## Staphylococcus aureus PTS system lactose-specific EIIA component (lacF)

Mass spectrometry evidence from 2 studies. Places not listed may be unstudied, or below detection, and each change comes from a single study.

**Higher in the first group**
  cells of Staphylococcus aureus USA300 LAC grown in TSB | 6 h vs 3 h of growth | 12× (n=4)
  cells of Staphylococcus aureus USA300 LAC grown in TSB | 16 h vs 3 h of growth | 23× (n=4)
  secreted proteins from Staphylococcus aureus USA300 LAC cultures grown in TSB | 16 h vs 3 h of growth | quantified only in 16 h (n=4)
  Staphylococcus aureus JE2 (MRSA) cultures grown on agar | growth in milk vs growth on BHI | quantified only in Milk (n=5)
  Staphylococcus aureus JE2 (MRSA) cultures grown on agar | growth in milk vs growth on bovine serum | quantified only in Milk (n=5)